## RER4, Protein RETICULATA-RELATED 4, chloroplastic, Arabidopsis thaliana

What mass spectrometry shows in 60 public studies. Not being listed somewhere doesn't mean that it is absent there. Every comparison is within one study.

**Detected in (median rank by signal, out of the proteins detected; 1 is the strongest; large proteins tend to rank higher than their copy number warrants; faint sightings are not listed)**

root	no. 530 of 5700 (6 studies, 72 to 1100)
seed	no. 550 of 4400 (2 studies, 540 to 560)
cultured cells	no. 750 of 5100 (2 studies, 690 to 810)
rosette	no. 680 of 3800 (3 studies, 470 to 860)
leaf epidermis	no. 720 of 3700 (1 study)
shoot	no. 850 of 4400 (5 studies, 440 to 1200)
mature pollen	no. 830 of 3700 (1 study)
whole plant	no. 970 of 4600 (5 studies, 660 to 1700)
seedling (Arabidopsis thaliana with Actinacidiphila cocklensis)	no. 710 of 2400 (1 study)
cell suspension culture	no. 1000 of 4800 (1 study)
seedling	no. 970 of 4000 (15 studies, middle half 790 to 1400)
leaf epidermis (Arabidopsis thaliana with Fusarium graminearum)	no. 950 of 3600 (1 study)
seedling (Arabidopsis thaliana with Actinacidiphila bryophytorum)	no. 790 of 2400 (1 study)
leaf	no. 940 of 2600 (12 studies, middle half 360 to 1100)
dry seed	no. 1300 of 2800 (1 study)

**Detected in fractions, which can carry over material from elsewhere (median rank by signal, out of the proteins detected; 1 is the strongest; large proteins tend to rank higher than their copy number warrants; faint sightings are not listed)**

leaf, Golgi apparatus	no. 87 of 730 (1 study)
chloroplasts	no. 410 of 3700 (1 study)
leaf, membranes	no. 270 of 1500 (1 study)
shoot, thylakoids	no. 430 of 2600 (1 study)
seed, polysomes	no. 650 of 5300 (1 study)
root, plasma membrane	no. 680 of 4800 (1 study)
leaf, thylakoid membranes	no. 500 of 2000 (1 study)
seed, monosomes	no. 1000 of 6300 (1 study)
inflorescence, nuclei-enriched extract	no. 880 of 3200 (1 study)

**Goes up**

whole seedlings of Arabidopsis thaliana Col-0 grown 3 days in the dark | 72 h white light vs 0 h (etiolated) | 1.6-fold (n=3)
whole seedlings of Arabidopsis thaliana Col-0 grown 3 days in the dark | 96 h white light vs 0 h (etiolated) | 1.9-fold (n=3)
Arabidopsis thaliana plants | nitrogen starvation vs control with nitrogen, in atg8 nine-gene mutant | 2-fold (n=4)

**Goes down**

3-day-old Arabidopsis thaliana seedlings | bpg2 mutant with heterozygous uS10c deletion vs wild type | 1.9-fold (n=3)
seedlings of Arabidopsis thaliana Col-0 | 150 mM NaCl for 2 days vs untreated, in Col-0 | 1.8-fold (n=3)
6-day-old Arabidopsis thaliana Col-0 seedlings | lincomycin vs untreated, in Col-0 | 2.1-fold (n=3)
Arabidopsis thaliana plants | carbon starvation vs control with carbon, in atg7 knockout | 1.7-fold (n=4)
Arabidopsis thaliana plants | carbon starvation vs control with carbon, in atg8 nine-gene mutant | 1.5-fold (n=4)

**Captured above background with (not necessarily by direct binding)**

GFP-trap pull-downs from rosette leaves of Arabidopsis thaliana 6 h after Pf0-1 avrRps4 infiltration | YFP-PAD4 pull-down vs YFP alone | 9.7-fold (n=4)
GFP-trap pull-downs from rosette leaves of Arabidopsis thaliana 6 h after Pf0-1 avrRps4 infiltration | SAG101-YFP pull-down vs YFP alone | 8.9-fold (n=4)
anti-GFP pull-downs from Arabidopsis thaliana seedlings | GFP-FREE1 pull-down vs GFP alone | quantified only in GFP-FREE1 (n=3)
anti-GFP pull-downs from three-week-old Arabidopsis thaliana plants | SWP73B-YFP pull-down vs YFP-only control | 2.6-fold (n=6)
anti-GFP pull-downs from three-week-old Arabidopsis thaliana plants | SWP73A-YFP pull-down vs YFP-only control | 2.7-fold (n=6)
anti-GFP pull-downs from 3-week-old Arabidopsis thaliana plants | AtMC3-GFP pull-down vs wild-type (no GFP) pull-down, both well-watered | 3.3-fold (n=4)

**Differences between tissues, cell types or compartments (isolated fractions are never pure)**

Arabidopsis thaliana | purified trichomes vs trichome-depleted leaf | 5.6-fold lower (n=4)